CBS domain-containing protein (GLYMA_13G365800), Glycine max

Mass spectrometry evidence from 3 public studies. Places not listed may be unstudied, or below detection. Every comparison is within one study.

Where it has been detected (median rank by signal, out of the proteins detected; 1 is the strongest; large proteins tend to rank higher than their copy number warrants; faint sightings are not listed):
• miso (microbial community with Glycine max); no. 200 of 1200 (1 study)
• tofu; no. 340 of 1300 (1 study)
• radicle; no. 900 of 3100 (1 study)
• root; no. 1400 of 5500 (1 study)

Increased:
• flooding (2 days) vs non-flooded, in wild type, in roots including hypocotyl of 4-day-old soybean seedlings, cultivar Enrei: 2.1-fold (n=3)
• flooding (2 days) vs non-flooded, in mutant line, in roots including hypocotyl of 4-day-old soybean seedlings, flooding-tolerant mutant line: 1.9-fold (n=3)